**Bos taurus ADM, Pro-adrenomedullin**

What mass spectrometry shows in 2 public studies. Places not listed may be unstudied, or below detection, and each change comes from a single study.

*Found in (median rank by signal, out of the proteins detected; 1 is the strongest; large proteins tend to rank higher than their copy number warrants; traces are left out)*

vitreous humor; #400 of 1200 (1 study)

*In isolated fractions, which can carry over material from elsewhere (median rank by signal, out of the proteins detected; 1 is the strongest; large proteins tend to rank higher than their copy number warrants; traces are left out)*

articular cartilage, culture medium; #47 of 470 (1 study)

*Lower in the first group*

TNFα/IL-6/sIL-6R cytokines vs untreated, in culture medium of knee articular cartilage explants from 1-2-week-old calves: 3.5-fold (n=3)
injury plus cytokines vs untreated, in culture medium of knee articular cartilage explants from 1-2-week-old calves: 1.7-fold (n=3)